## TG 58:8

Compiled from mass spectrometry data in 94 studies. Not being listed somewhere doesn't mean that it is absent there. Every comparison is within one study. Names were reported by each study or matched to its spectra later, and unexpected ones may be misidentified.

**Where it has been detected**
- blood plasma (Homo sapiens)  15 studies
- liver (Mus musculus)  9 studies
- blood plasma (Mus musculus)  7 studies
- blood serum (Homo sapiens)  5 studies
- blood plasma (Rattus norvegicus)  4 studies
- subcutaneous adipose tissue (Homo sapiens)  3 studies
- kidney (Mus musculus)  3 studies
- retina (Mus musculus)  3 studies
- sciatic nerve (Mus musculus)  3 studies
- breast cancer cell lines (Homo sapiens)  2 studies
- kidney cancer cell lines (Homo sapiens)  2 studies
- liver cancer cell lines (Homo sapiens)  2 studies
- prostate cancer cell lines (Homo sapiens)  2 studies
- stomach cancer cell lines (Homo sapiens)  2 studies
- thyroid cancer cells (Homo sapiens)  2 studies
- urinary tract cancer cells (Homo sapiens)  2 studies
- visceral adipose tissue (Homo sapiens)  2 studies
- Huh-7 Lok cells (Homo sapiens)  2 studies
- feces (Homo sapiens)  2 studies
- heart (Mus musculus)  2 studies
- peritoneal macrophages (Mus musculus)  2 studies
- bone marrow-derived macrophages (Mus musculus)  2 studies
- skeletal muscle (Mus musculus)  2 studies
- cerebral cortex (Mus musculus)  2 studies
- lung airways (Mus musculus)  2 studies
- blood serum (Mus musculus)  2 studies
- liver (Rattus norvegicus)  2 studies
- eggs (Aedes albopictus)  1 study
- duodenum (Canis lupus familiaris)  1 study
- ileum (Canis lupus familiaris)  1 study
- autonomic ganglia cancer cell lines (Homo sapiens)  1 study
- biliary tract cancer cell lines (Homo sapiens)  1 study
- bone cancer cell lines (Homo sapiens)  1 study
- central nervous system cancer cell lines (Homo sapiens)  1 study
- endometrium cancer cell lines (Homo sapiens)  1 study
- haematopoietic and lymphoid cancer cell lines (Homo sapiens)  1 study
- large intestine cancer cell lines (Homo sapiens)  1 study
- lung cancer cell lines (Homo sapiens)  1 study
- esophagus cancer cell lines (Homo sapiens)  1 study
- ovary cancer cell lines (Homo sapiens)  1 study
- pancreas cancer cell lines (Homo sapiens)  1 study
- pleura cancer cell lines (Homo sapiens)  1 study
- salivary gland cancer cell lines (Homo sapiens)  1 study
- skin cancer cell lines (Homo sapiens)  1 study
- soft tissue cancer cell lines (Homo sapiens)  1 study
- upper aerodigestive tract cancer cell lines (Homo sapiens)  1 study
- MDA-MB-468 cells (Homo sapiens)  1 study
- adipocytes (Homo sapiens)  1 study
- Huh7 cells (Homo sapiens)  1 study
- GSC 8-11 cells (Homo sapiens)  1 study
- pancreatic cyst fluid (Homo sapiens)  1 study
- skeletal muscle (Homo sapiens)  1 study
- muscle (Homo sapiens)  1 study
- AML cell lines (Homo sapiens)  1 study
- B-cell ALL cell lines (Homo sapiens)  1 study
- B-cell lymphoma cell lines (Homo sapiens)  1 study
- CML cell lines (Homo sapiens)  1 study
- Ewing sarcoma cell lines (Homo sapiens)  1 study
- T-cell ALL cell lines (Homo sapiens)  1 study
- T-cell lymphoma cell lines (Homo sapiens)  1 study
- bile duct cancer cell lines (Homo sapiens)  1 study
- chondrosarcoma cell lines (Homo sapiens)  1 study
- colorectal cancer cell lines (Homo sapiens)  1 study
- endometrial cancer cell lines (Homo sapiens)  1 study
- esophageal cancer cell lines (Homo sapiens)  1 study
- giant cell tumor cells (Homo sapiens)  1 study
- glioma cells (Homo sapiens)  1 study
- other leukemia cell lines (Homo sapiens)  1 study
- NSCLC cell lines (Homo sapiens)  1 study
- small cell lung cancer cells (Homo sapiens)  1 study
- Burkitt lymphoma cell lines (Homo sapiens)  1 study
- diffuse large B-cell lymphoma cell lines (Homo sapiens)  1 study
- Hodgkin lymphoma cell lines (Homo sapiens)  1 study
- medulloblastoma cell lines (Homo sapiens)  1 study
- melanoma cell lines (Homo sapiens)  1 study
- mesothelioma cell lines (Homo sapiens)  1 study
- multiple myeloma cells (Homo sapiens)  1 study
- neuroblastoma cell lines (Homo sapiens)  1 study
- osteosarcoma cell lines (Homo sapiens)  1 study
- ovarian cancer cell lines (Homo sapiens)  1 study
- pancreatic cancer cell lines (Homo sapiens)  1 study
- soft tissue sarcoma cells (Homo sapiens)  1 study
- upper aerodigestive cancer cells (Homo sapiens)  1 study
- K562 cells (Homo sapiens)  1 study
- tongue (Homo sapiens)  1 study
- BT-549 cells (Homo sapiens)  1 study
- breast milk (Homo sapiens)  1 study
- liver (Homo sapiens)  1 study
- prostate (Homo sapiens)  1 study
- hepatocytes (Homo sapiens)  1 study
- brain organoids (Homo sapiens)  1 study
- thyroid (Homo sapiens)  1 study
- aortic valve (Homo sapiens)  1 study
- frontal cortex (Homo sapiens)  1 study
- Hep3B cells (Homo sapiens)  1 study
- HT-1080 cells (Homo sapiens)  1 study
- A549 cells (Homo sapiens)  1 study
- juvenile whole animal (Metacarcinus magister)  1 study
- proximal small intestine (Mus musculus)  1 study
- distal small intestine (Mus musculus)  1 study
- dorsal root ganglion (Mus musculus)  1 study
- macrophages (Mus musculus)  1 study
- epididymal adipose tissue (Mus musculus)  1 study
- blood serum (Mus musculus with Toxoplasma gondii)  1 study
- inguinal adipose tissue (Mus musculus)  1 study
- perigonadal adipose tissue (Mus musculus)  1 study
- heart ventricle (Mus musculus)  1 study
- MC38 tumor (Mus musculus)  1 study
- visceral adipose tissue (Mus musculus)  1 study
- supraspinatus muscle (Rattus norvegicus)  1 study
- distal colon (Rattus norvegicus)  1 study
- colon (Rattus norvegicus)  1 study
- intestinal neoplasm (Rattus norvegicus)  1 study
- blood serum (Rattus norvegicus)  1 study
- hippocampus (Rattus norvegicus)  1 study
- gastrocnemius muscle (Rattus norvegicus)  1 study
- heart (Rattus norvegicus)  1 study
- kidney (Rattus norvegicus)  1 study
- lung (Rattus norvegicus)  1 study

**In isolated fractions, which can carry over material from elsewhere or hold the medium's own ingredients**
- skeletal muscle, mitochondria (Homo sapiens)  1 study
- frontal cortex, extracellular vesicles (Homo sapiens)  1 study
- kidney cortex, mitochondria (Rattus norvegicus)  1 study

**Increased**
- human A549 lung adenocarcinoma cells | 20% FBS vs 10% FBS | 1.9x (n=6)
- tricuspid aortic valve tissue from female patients with fibro-calcific aortic valve disease | calcific vs mildly diseased section | 1.8x (n=6)
- plasma of 36-week-old non-obese diabetic (NOD) mice | diabetic (type 1 diabetes) vs non-diabetic | 2.6x (n=30)
- blood plasma of mice | db/db diabetic vs db/m control | 1.7x (n=5)
- blood plasma of male C57BL/6 mice | high-fat diet vs control diet, at 16 weeks | 2x (n=10)
- plasma of male Sprague-Dawley rats | isoproterenol-induced myocardial ischemia vs control | 1.9x (n=6)
- blood plasma of adult male FVB/NJ mice | streptozotocin-induced diabetes (16 weeks) vs non-diabetic vehicle | 2.6x (n=6)
- serum of adult mice | fasted vs fed in TgL mice after tamoxifen | 2.1x (n=4)
- human iPSC-derived brain organoids | PTEN and TP53 knockout vs wild type, both 1 month old | 1.8x (n=5)
- human iPSC-derived brain organoids | PTEN, TP53, CDKN2A and CDKN2B knockout vs wild type, both 1 month old | 2.7x (n=5)
- human iPSC-derived brain organoids | PTEN and TP53 knockout vs wild type, both 4 months old | 3.9x (n=5)
- human iPSC-derived brain organoids | PTEN, TP53, CDKN2A and CDKN2B knockout vs wild type, both 4 months old | 3.3x (n=5)
- colon of rats | fish oil vs control | 6.2x (n=3)
- colon of rats | fish oil vs no fish oil, both with AOM | 7x (n=3)
- distal colon of rats | fish oil vs no fish oil, without tumor | 5.9x (n=3)
- distal colon of rats | fish oil vs no fish oil, with tumor | 4.8x (n=3)
- dorsal root ganglia of male C57BL/6 mice | high-fat diet vs control diet, at 16 weeks | 3x (n=10)
- dorsal root ganglia of male C57BL/6 mice | high-fat diet vs control diet, at 24 weeks | 4.7x (n=10)
- human Hep3B cells expressing wild-type PNPLA3 | oleic acid (24 h) vs basal medium, in wild-type PNPLA3 cells | 8.2x (n=12)
- human Hep3B cells expressing PNPLA3(I148M) | oleic acid (24 h) vs basal medium, in PNPLA3(I148M) cells | 5.9x (n=12)
- human K562 cells | 1000 nM methotrexate (24 h) vs vehicle | 3.5x (n=10)
- liver of adult male C57BL/6 mice | maternal high-fat diet vs maternal control diet, offspring on control diet | 8.7x (n=5)
- liver of Ldlr-/- mice | myriocin vs no myriocin, both on trans-fatty-acid high-fat diet | 1.5x (n=10)
- sciatic nerve of mice | db/db diabetic vs db/m control | 2x (n=10)
- femoral muscle of male C57BL/6J mice | aged (112 weeks) vs young (8 weeks) | 1.9x (n=5)
- left supraspinatus muscle of rats | 10 days after rotator cuff tear vs before tear | 2.5x (n=5)
- left supraspinatus muscle of rats | 30 days after rotator cuff tear vs before tear | 2.3x (n=5)
- left supraspinatus muscle of rats | 60 days after rotator cuff tear vs before tear | 3.6x (n=5)

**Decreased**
- atria of approximately 20-week-old female FVB/N mice | dnPI3K transgene (homozygous) vs non-transgenic, females | 1.8x (n=10)
- atria of approximately 20-week-old female FVB/N mice | dnPI3K transgene (heterozygous) vs non-transgenic, females | 1.6x (n=10)
- atria of approximately 20-week-old male FVB/N mice | dnPI3K transgene (homozygous) vs non-transgenic, males | 1.7x (n=7)
- plasma of C57BL/6J mice from Jackson Laboratory | high-fat diet with placebo vs chow diet | 2.3x (n=3)
- plasma of 129S1/SvImJ mice from Jackson Laboratory | high-fat diet with placebo vs chow diet | 2.1x (n=4)
- plasma of 129S6/SvEvTac mice from Taconic Farms | high-fat diet with placebo vs chow diet | 3.5x (n=4)
- plasma of female mice with experimental autoimmune encephalomyelitis | lauric acid-rich diet vs normal chow, both with vehicle | 7.6x (n=9)
- blood plasma of rats fed a low-fat control diet | after meal vs before meal, control low-fat diet | 1.6x (n=10)
- blood plasma of rats fed a high-fat diet | after meal vs before meal, high-fat diet | 1.8x (n=10)
- blood plasma of Ldlr-/- mice fed a high-fat diet enriched in trans unsaturated fatty acids | myriocin vs no myriocin, both on trans-unsaturated high-fat diet | 2x (n=10)
- blood plasma of Ldlr-/- mice fed a high-fat diet enriched in trans unsaturated fatty acids vs blood plasma of Ldlr-/- mice fed a high-fat diet enriched in cis unsaturated fatty acids | trans vs cis unsaturated high-fat diet | 2.4x (n=10)
- blood plasma of 26-week-old female mice | alkylglycerol diet vs standard chow, in dilated cardiomyopathy | 1.7x (n=7)
- blood plasma of 26-week-old female mice | alkylglycerol diet vs standard chow, in non-transgenic mice | 2.1x (n=11)
- blood plasma of 26-week-old male mice | alkylglycerol diet vs standard chow, in dilated cardiomyopathy | 1.5x (n=8)
- breast milk of lactating women | 3 months after delivery vs at delivery | 1.7x (n=44)
- dorsal root ganglia of male C57BL/6 mice | diet reversal to 10% fat vs continued high-fat diet, at 24 weeks | 2.4x (n=10)
- dorsal root ganglia of male C57BL/6 mice | diet reversal to 10% fat vs continued high-fat diet, both with streptozotocin, at 24 weeks | 3.2x (n=10)
- ventricles of 26-week-old female mice | dilated cardiomyopathy vs non-transgenic, both on standard chow | 3x (n=8)
- ventricles of 26-week-old female mice | alkylglycerol diet vs standard chow, in dilated cardiomyopathy | 2.4x (n=7)
- ventricles of 26-week-old female mice | alkylglycerol diet vs standard chow, in non-transgenic mice | 2.8x (n=11)
- ventricles of 26-week-old male mice | dilated cardiomyopathy vs non-transgenic, both on standard chow | 2.3x (n=7)
- ventricles of 26-week-old male mice | alkylglycerol diet vs standard chow, in non-transgenic mice | 1.6x (n=7)
- liver of adult male C57BL/6 mice | macrophage Hif1a knockout vs wild type, maternal high-fat diet and control diet for offspring | 15x (n=5)
- liver of Ldlr-/- mice | trans-fatty-acid vs cis-fatty-acid high-fat diet | 8.2x (n=10)
- microdissected lung airways of adult male BALB/c mice | house dust mite sensitization vs saline, filtered air | 1.7x (n=8)
- ventricles of approximately 20-week-old female FVB/N mice | dnPI3K transgene (homozygous) vs non-transgenic, females | 3.2x (n=11)
- ventricles of approximately 20-week-old male FVB/N mice | dnPI3K transgene (homozygous) vs non-transgenic, males | 1.9x (n=7)